Title: Homo sapiens Splicing factor 3B subunit 3 (SF3B3) (entries 1 to 288 of 1154)

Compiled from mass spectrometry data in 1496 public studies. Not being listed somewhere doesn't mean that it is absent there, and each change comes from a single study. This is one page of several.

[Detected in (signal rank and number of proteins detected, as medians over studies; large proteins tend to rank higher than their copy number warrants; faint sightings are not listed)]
- mammary xenograft tumor (Homo sapiens with Mus musculus)	no. 68 of 8100 (1 study)
- D283 Med cells	no. 110 of 9600 (1 study)
- cultured breast cell line	no. 99 of 6900 (1 study)
- giant cell tumor of bone cells	no. 110 of 7000 (1 study)
- osteosarcoma cells	no. 110 of 7100 (1 study)
- TEX cells	no. 110 of 6800 (1 study)
- SW1710 cells	no. 69 of 2500 (1 study)
- TIG-3 cells	no. 110 of 6700 (1 study)
- MCF7 and T47D cells	no. 120 of 7400 (1 study)
- VM-Cub-1 cells	no. 72 of 2400 (1 study)
- KBM-7 cells	no. 130 of 7500 (1 study)
- iPSC-derived neuronal cells	no. 130 of 7600 (1 study)
- B-ALL cells	no. 65 of 1800 (1 study)
- OCI-Ly1 cells	no. 140 of 7900 (1 study)
- iPSC-derived neural cells	no. 150 of 8300 (1 study)
- acute myeloid leukemia cells	no. 110 of 4300 (1 study)
- NALM-6 cells	no. 150 of 8100 (1 study)
- GSC456 glioblastoma stem cells	no. 140 of 7000 (1 study)
- Flp-In T-REx 293 cells	no. 160 of 8300 (1 study)
- HBLAK cells	no. 87 of 2400 (1 study)
- CHP-212 cells	no. 80 of 1900 (1 study)
- N/TERT-1 keratinocytes	no. 150 of 6900 (1 study)
- peripheral blood AML blasts	no. 140 of 5500 (1 study)
- cervical squamous cell carcinoma cells	no. 150 of 6300 (1 study)
- NCI-H1568 cells	no. 160 of 7200 (1 study)
- Huh7 cells (Homo sapiens with MERS coronavirus)	no. 160 of 6900 (1 study)
- A549 cells (Homo sapiens with Human adenovirus C serotype 5)	no. 150 of 5600 (1 study)
- K029A cells	no. 160 of 6600 (1 study)
- U1 cells (Homo sapiens with Human immunodeficiency virus 1)	no. 160 of 6400 (1 study)
- urothelial tumor cells	no. 120 of 3700 (1 study)
- Hep3B2.1-7 cells	no. 170 of 6600 (1 study)
- C-28/I2 cells	no. 130 of 3800 (1 study)
- LS180 cells	no. 220 of 11000 (1 study)
- urothelial tumoroids	no. 130 of 3800 (1 study)
- peripheral blood leukemia cells	no. 160 of 5600 (3 studies, 130 to 190)
- SNU-C5 cells (Homo sapiens with Escherichia coli)	no. 210 of 9100 (1 study)
- 1411H cells	no. 100 of 2100 (1 study)
- pancreatic stellate cells	no. 140 of 4200 (1 study)
- RH36 cells	no. 150 of 4300 (1 study)
- embryonic stem cells	no. 190 of 7100 (6 studies, 110 to 750)
- ventricular zone	no. 120 of 2600 (1 study)
- cortical plate	no. 120 of 2600 (1 study)
- SNU-423 cells	no. 190 of 6600 (1 study)
- astrocytes (Homo sapiens with Human immunodeficiency virus 1 with Severe acute respiratory syndrome coronavirus 2)	no. 170 of 5600 (1 study)
- Patu-T cells	no. 120 of 2800 (1 study)
- SNU-C5 cells	no. 210 of 8000 (1 study)
- SF188 cells	no. 120 of 2800 (1 study)
- 293T cells (Homo sapiens with Severe acute respiratory syndrome coronavirus 2)	no. 210 of 7600 (1 study)
- SiHa cells (Homo sapiens with Human papillomavirus type 16)	no. 150 of 3900 (1 study)
- SaOS-2 cells	no. 180 of 5400 (2 studies, 87 to 260)
- 1BR3-hTERT cells	no. 210 of 7400 (1 study)
- MDA-MB-231-LM2 cells	no. 190 of 5600 (1 study)
- lymph node	no. 110 of 2000 (1 study)
- MDA-MB-468 cells	no. 190 of 5600 (5 studies, 160 to 370)
- GP2d cells	no. 200 of 6200 (1 study)
- KYSE-270 cells	no. 230 of 8300 (1 study)
- HCCLM3 cells	no. 200 of 5800 (1 study)
- CD4+CCR6+ T cells	no. 180 of 5000 (1 study)
- Huh7 cells (Homo sapiens with SARS coronavirus)	no. 210 of 6500 (1 study)
- ovarian clear cell carcinoma cells	no. 200 of 6100 (1 study)
- MOLT-4 cells	no. 190 of 5600 (2 studies, 150 to 230)
- cultured cancer cells	no. 240 of 8300 (1 study)
- HPB-ALL cells	no. 150 of 3200 (1 study)
- MDA-MB-435 cells	no. 120 of 2000 (1 study)
- MEL202 R625G-DEG cells	no. 240 of 7900 (1 study)
- WaGa cells (Homo sapiens with Merkel cell polyomavirus)	no. 180 of 4200 (1 study)
- HaCaT cells (Homo sapiens with Human alphaherpesvirus 1)	no. 210 of 5800 (1 study)
- UM-UC-3 cells	no. 180 of 4100 (2 studies, 74 to 280)
- HFFF2 cells (Homo sapiens with Human betaherpesvirus 5)	no. 230 of 6800 (1 study)
- NB1 cells	no. 250 of 8300 (2 studies, 120 to 390)
- SW480 and SW620 cells	no. 170 of 3700 (1 study)
- iPS cells	no. 160 of 3400 (5 studies, 120 to 760)
- medulloblastoma	no. 250 of 7700 (2 studies, 210 to 280)
- mesangial cells	no. 230 of 6800 (1 study)
- 1321N1 cells	no. 290 of 11000 (1 study)
- stem cell-derived cerebral organoids	no. 210 of 5600 (1 study)
- 293T cells	no. 210 of 5400 (2 studies)
- AML blasts	no. 220 of 5800 (2 studies, 210 to 230)
- H9 embryonic stem cells	no. 200 of 4600 (1 study)
- CD34+ hematopoietic stem/progenitor cells	no. 250 of 7000 (1 study)
- HSMM-C3 cells	no. 190 of 4100 (1 study)
- A673 cells	no. 230 of 5900 (2 studies, 220 to 230)
- OMM2.3 cells	no. 170 of 3300 (1 study)
- neural stem cells	no. 280 of 8400 (2 studies, 220 to 340)
- naive pluripotent stem cells	no. 200 of 4300 (1 study)
- naive T cells	no. 220 of 5400 (1 study)
- SCaBER cells	no. 220 of 5400 (1 study)
- astrocytes (Homo sapiens with Severe acute respiratory syndrome coronavirus 2)	no. 230 of 5600 (1 study)
- KARPAS-45 cells	no. 180 of 3400 (1 study)
- EA.hy926 cells	no. 270 of 7900 (2 studies, 240 to 310)
- LM2 cells	no. 270 of 7400 (1 study)
- SW620 cells	no. 220 of 5000 (6 studies, 140 to 400)
- SU.86.86 cells	no. 280 of 7900 (1 study)
- PSN1 cells	no. 300 of 8900 (1 study)
- T2 cells	no. 220 of 4700 (1 study)
- CD4+ T cells	no. 230 of 5200 (4 studies, 160 to 630)
- induced pluripotent stem cells	no. 270 of 7000 (20 studies, middle half 220 to 420)
- low-grade serous ovarian cancer cells	no. 190 of 3400 (1 study)
- A549 cells (Homo sapiens with Simian adenovirus Y25 with Severe acute respiratory syndrome coronavirus 2)	no. 260 of 6400 (1 study)
- OECM-1 cells	no. 270 of 6700 (1 study)
- HPNE cells	no. 230 of 4900 (1 study)
- medulloblastoma tumor	no. 300 of 8300 (1 study)
- SUIT-2.028 cells	no. 140 of 1700 (1 study)
- OV231 cells	no. 280 of 7200 (1 study)
- CD34+ bone marrow cells	no. 210 of 4100 (1 study)
- ML-2 cells	no. 260 of 5800 (1 study)
- proximal tubular epithelial cells	no. 270 of 6400 (1 study)
- KG-1a cells	no. 260 of 6000 (1 study)
- thymus	no. 190 of 3100 (1 study)
- fibroblasts (Homo sapiens with Human betaherpesvirus 5)	no. 280 of 6900 (1 study)
- breast cell lines	no. 160 of 2300 (1 study)
- Calu-3 cells (Homo sapiens with Severe acute respiratory syndrome coronavirus 2)	no. 290 of 7400 (4 studies, 180 to 530)
- T-REx-293 cells	no. 290 of 7100 (2 studies, 170 to 410)
- A549-hACE2 cells	no. 280 of 6700 (1 study)
- KG-1 cells	no. 270 of 6000 (1 study)
- HFFF-TERT fibroblasts	no. 290 of 6900 (2 studies, 220 to 350)
- JeKo-1 cells	no. 260 of 5500 (1 study)
- HFFF-TERT fibroblasts (Homo sapiens with Vaccinia virus)	no. 290 of 6900 (2 studies, 210 to 370)
- A549-hACE2 cells (Homo sapiens with Severe acute respiratory syndrome coronavirus 2)	no. 290 of 6700 (1 study)
- iPSC-derived cardiac cells	no. 290 of 6800 (1 study)
- memory T cells	no. 260 of 5500 (1 study)
- SK-MEL-28 cells	no. 300 of 7000 (2 studies, 260 to 330)
- SW1990 cells	no. 300 of 7000 (1 study)
- trophectoderm-like cells	no. 330 of 8600 (1 study)
- ALL-SIL cells	no. 210 of 3300 (1 study)
- SCC13 cells	no. 240 of 4400 (1 study)
- NT2-D1 cells	no. 250 of 4800 (1 study)
- KM12L4a cells	no. 270 of 5600 (1 study)
- SET-2 cells	no. 280 of 5900 (1 study)
- HAP1 cells	no. 300 of 7000 (12 studies, middle half 230 to 400)
- P12-ICHIKAWA cells	no. 210 of 3300 (1 study)
- COR-L24 cells	no. 340 of 8500 (1 study)
- LUHMES cells	no. 250 of 4700 (2 studies, 120 to 390)
- LOUCY cells	no. 220 of 3600 (1 study)
- CCRF-CEM cells	no. 220 of 3600 (1 study)
- liver sinusoidal endothelial cells	no. 300 of 6800 (1 study)
- peripheral blood mononuclear cells	no. 290 of 5900 (5 studies, 76 to 1900)
- BT-474 cells	no. 290 of 5800 (4 studies, 160 to 610)
- PNT1A cells	no. 270 of 5300 (1 study)
- dermal microvascular endothelial cells	no. 310 of 6700 (2 studies, 190 to 430)
- A549 cells (Homo sapiens with Influenza B virus)	no. 280 of 5300 (1 study)
- astrocytes	no. 240 of 4000 (3 studies, 240 to 800)
- LS1034 cells	no. 340 of 7900 (1 study)
- HL-60 cells	no. 260 of 4600 (6 studies, 77 to 490)
- PeTa cells	no. 230 of 3700 (1 study)
- tumor pericytes	no. 290 of 5600 (1 study)
- renal proximal tubular epithelial cells (Homo sapiens with BK polyomavirus)	no. 330 of 7500 (1 study)
- A549 cells (Homo sapiens with Influenza A virus)	no. 320 of 7100 (4 studies, 220 to 790)
- RKO cells	no. 280 of 5200 (9 studies, middle half 250 to 370)
- UPMD2 cells	no. 220 of 3200 (1 study)
- H1792 cells	no. 210 of 2900 (1 study)
- HFFF-TERT fibroblasts (Homo sapiens with Human betaherpesvirus 5)	no. 320 of 7000 (2 studies, 170 to 480)
- lymphoblastoid cells	no. 230 of 3600 (2 studies, 200 to 260)
- EOL-1 cells	no. 300 of 5900 (1 study)
- RMG-1 cells	no. 200 of 2500 (1 study)
- SK-N-SH cells	no. 220 of 3300 (1 study)
- Caco-2 cells (Homo sapiens with Severe acute respiratory syndrome coronavirus 2)	no. 280 of 5100 (4 studies, 190 to 500)
- HUVEC-CS cells	no. 300 of 5900 (1 study)
- THP-1 macrophages (Homo sapiens with Vaccinia virus)	no. 330 of 7200 (1 study)
- A549-ACE2 cells	no. 300 of 5700 (3 studies, 250 to 690)
- Calu-3 cells	no. 340 of 7400 (2 studies, 140 to 540)
- SW480 cells	no. 320 of 6500 (9 studies, middle half 310 to 660)
- gastric cancer cell lines	no. 340 of 7500 (1 study)
- LM3 cells	no. 290 of 5300 (1 study)
- NBL-S cells	no. 250 of 3900 (1 study)
- DU145 cells	no. 320 of 6200 (2 studies, 310 to 320)
- Ewing sarcoma xenograft tumors (Homo sapiens with Mus musculus)	no. 300 of 5600 (1 study)
- lentoid bodies	no. 380 of 8700 (1 study)
- PL-21 cells	no. 300 of 5700 (1 study)
- NLF cells	no. 240 of 3600 (1 study)
- renal proximal tubular epithelial cells	no. 350 of 7500 (1 study)
- HMC3 cells	no. 370 of 8100 (2 studies, 290 to 440)
- HEK293T cells	no. 290 of 5100 (48 studies, middle half 200 to 430)
- peripheral blood leukocytes	no. 260 of 4100 (1 study)
- SK-N-BE(2) cells (Homo sapiens with Human alphaherpesvirus 3)	no. 310 of 5600 (1 study)
- RS4;11 cells	no. 310 of 5800 (1 study)
- MOLT-16 cells	no. 240 of 3400 (1 study)
- CD8+ CAR-T cells	no. 330 of 6400 (1 study)
- WPMY-1 cells	no. 230 of 3100 (1 study)
- pericytes	no. 330 of 6500 (1 study)
- iPSC-derived podocytes	no. 240 of 3400 (1 study)
- U251 cells	no. 310 of 5400 (3 studies, 250 to 320)
- pancreatic neuroendocrine neoplasm	no. 350 of 7000 (1 study)
- MCF7-TR cells	no. 230 of 3100 (1 study)
- pancreatic cancer cells	no. 330 of 6300 (3 studies, 200 to 780)
- RD cells	no. 370 of 7700 (2 studies, 250 to 480)
- PEER cells	no. 240 of 3400 (1 study)
- HSB-2 cells	no. 240 of 3300 (1 study)
- iPSC-derived cardioids	no. 280 of 4600 (1 study)
- NB4 cells	no. 290 of 4900 (2 studies, 260 to 330)
- HEL92.1.7 cells	no. 320 of 5800 (1 study)
- MKL-1 cells (Homo sapiens with Merkel cell polyomavirus)	no. 260 of 3900 (1 study)
- HFFF2 cells	no. 340 of 6700 (1 study)
- 92-1 cells	no. 230 of 2900 (1 study)
- cancer cell lines	no. 350 of 6900 (2 studies, 250 to 460)
- HFFF-TERT fibroblasts (Homo sapiens with human cytomegalovirus)	no. 320 of 5800 (1 study)
- HEK293 Flp-In cells	no. 390 of 8400 (1 study)
- SW1463 cells	no. 400 of 8600 (1 study)
- SIG-M5 cells	no. 330 of 5800 (1 study)
- Kasumi-1 cells	no. 290 of 4500 (3 studies, 190 to 330)
- SKOV3-IP1 cells	no. 340 of 6300 (1 study)
- placenta barrier model	no. 360 of 7000 (1 study)
- A549-ACE2 cells (Homo sapiens with Severe acute respiratory syndrome coronavirus 2)	no. 330 of 5700 (3 studies, 270 to 710)
- BPH1 cells	no. 170 of 1600 (1 study)
- SiHa cells	no. 160 of 1400 (1 study)
- A-498 cells	no. 320 of 5300 (2 studies, 280 to 360)
- OCI-AML2 cells	no. 320 of 5200 (2 studies, 300 to 330)
- A2780 cells	no. 370 of 7300 (3 studies, 320 to 500)
- A1847 cells	no. 290 of 4400 (1 study)
- U937 cells	no. 320 of 5400 (6 studies, 150 to 930)
- UT-7 cells	no. 340 of 5900 (1 study)
- cerebral organoids	no. 330 of 5700 (8 studies, middle half 250 to 400)
- Ewing sarcoma cells	no. 380 of 7300 (1 study)
- kidney tubular epithelial cells	no. 420 of 9200 (1 study)
- HLE-B3 cells	no. 300 of 4600 (1 study)
- chronic lymphocytic leukemia cells	no. 270 of 3800 (3 studies, 250 to 490)
- OCI-AML5 cells	no. 340 of 5900 (1 study)
- MIA PaCa-2 cells	no. 320 of 5100 (13 studies, middle half 250 to 450)
- brainstem organoids	no. 240 of 3000 (1 study)
- lymphoma cell lines	no. 420 of 9100 (1 study)
- neural stem cell spheroids	no. 230 of 2600 (1 study)
- BJ-5ta cells	no. 360 of 6400 (1 study)
- pancreatic duct-like organoids	no. 320 of 5200 (2 studies, 290 to 350)
- Flp-In 293 cells	no. 390 of 7700 (1 study)
- MM6 cells	no. 340 of 5900 (1 study)
- SK-N-SH cells (Homo sapiens with Japanese encephalitis virus)	no. 250 of 3200 (1 study)
- AsPC-1 cells	no. 280 of 4000 (3 studies, 250 to 430)
- BT-549 cells	no. 350 of 5900 (4 studies, 200 to 1100)
- WM239A cells	no. 380 of 7200 (1 study)
- Mono-Mac-6 cells	no. 350 of 6000 (1 study)
- pericytes (Homo sapiens with Human immunodeficiency virus 1 with Severe acute respiratory syndrome coronavirus 2)	no. 370 of 6500 (1 study)
- RERF-LC-KJ cells	no. 260 of 3300 (1 study)
- fibroblasts (Homo sapiens with Murine respirovirus)	no. 390 of 7300 (1 study)
- osteoblasts	no. 390 of 7100 (1 study)
- craniopharyngioma	no. 280 of 3600 (1 study)
- Panc 10.05 cells	no. 340 of 5500 (1 study)
- SH-SY5Y cells	no. 390 of 7100 (16 studies, middle half 210 to 540)
- OCI-AML3 cells	no. 300 of 4300 (3 studies, 290 to 650)
- PLB-985 cells	no. 360 of 5900 (1 study)
- 451Lu cells	no. 290 of 4000 (1 study)
- neural progenitor cells	no. 350 of 5700 (5 studies, 310 to 620)
- tumor	no. 370 of 6200 (1 study)
- embryoid bodies	no. 400 of 7200 (1 study)
- iPSC-derived endothelial cells	no. 380 of 6700 (1 study)
- Burkitt lymphoma tumor	no. 330 of 4900 (1 study)
- Hs 578T cells	no. 350 of 5600 (2 studies, 240 to 470)
- SK-N-SH cells (Homo sapiens with West Nile virus)	no. 270 of 3200 (1 study)
- U2OS cells	no. 330 of 4800 (20 studies, middle half 160 to 490)
- SD-1 cells	no. 360 of 5700 (1 study)
- NCI-H1650 cells	no. 280 of 3300 (1 study)
- Ramos cells	no. 320 of 4500 (5 studies, 310 to 830)
- TT cells	no. 430 of 8100 (1 study)
- A549 cells	no. 380 of 6200 (29 studies, middle half 280 to 630)
- HCT116 cells	no. 340 of 5100 (34 studies, middle half 280 to 400)
- Jurkat cells	no. 370 of 5900 (18 studies, middle half 240 to 440)
- MCF7 cells	no. 310 of 4100 (38 studies, middle half 190 to 420)
- DKFZ-BT40 cells	no. 370 of 5600 (1 study)
- pancreatic stroma	no. 220 of 2000 (1 study)
- fibroblasts (Homo sapiens with human cytomegalovirus)	no. 400 of 6600 (1 study)
- SW48 cells	no. 280 of 3400 (1 study)
- SKM-1 cells	no. 380 of 6000 (1 study)
- THP-1 cells (Homo sapiens with Semliki Forest virus)	no. 350 of 4900 (1 study)
- AML cells	no. 380 of 5800 (4 studies, 240 to 520)
- pericytes (Homo sapiens with Severe acute respiratory syndrome coronavirus 2)	no. 400 of 6500 (1 study)
- choroid plexus organoids	no. 400 of 6300 (1 study)
- LS174T cells	no. 350 of 4700 (2 studies, 250 to 440)
- QBI-293 cells	no. 420 of 7000 (1 study)
- brain microvascular endothelial cells	no. 350 of 4900 (5 studies, 250 to 720)
- HEK293 cells	no. 370 of 5400 (53 studies, middle half 230 to 510)
- ME-1 cells	no. 380 of 5800 (1 study)
- PEO1 cells	no. 400 of 6300 (1 study)
- CHLA-266 cells	no. 260 of 2700 (1 study)
- bone marrow mesenchymal stem cells	no. 380 of 5500 (2 studies, 220 to 540)
- BT12 cells	no. 250 of 2400 (1 study)
- bladder cancer cell lines	no. 360 of 4900 (1 study)
- glioblastoma stem cells	no. 280 of 2900 (2 studies, 210 to 350)
- DKFZ-BT66 cells	no. 390 of 5700 (1 study)
- SUM159PT cells	no. 390 of 5600 (6 studies, 150 to 700)
- OV81.2 cells	no. 440 of 7200 (1 study)
- BT-20 cells	no. 410 of 6000 (2 studies, 140 to 670)
- colorectal cancer organoids	no. 360 of 4600 (4 studies, 160 to 470)
- MM.1S cells	no. 400 of 5600 (8 studies, middle half 330 to 730)
- A375 cells	no. 400 of 5600 (16 studies, middle half 250 to 480)
- cortical organoids	no. 370 of 4800 (5 studies, 220 to 420)
- kidney organoids	no. 330 of 3800 (2 studies, 270 to 390)
- HepAD38 cells	no. 350 of 4400 (1 study)
- MelJuSo cells	no. 380 of 5000 (2 studies, 230 to 530)
- urothelial cells (Homo sapiens with BK polyomavirus)	no. 470 of 7500 (1 study)